adam10 (ADAM metallopeptidase domain 10a) in Danio rerio

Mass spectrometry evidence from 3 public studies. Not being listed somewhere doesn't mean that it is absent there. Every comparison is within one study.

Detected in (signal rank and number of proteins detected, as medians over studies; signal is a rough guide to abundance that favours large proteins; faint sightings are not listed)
  larva [#2000 of 6000 (1 study)]
  embryo [#2300 of 7700 (1 study)]
  liver [#2600 of 5200 (1 study)]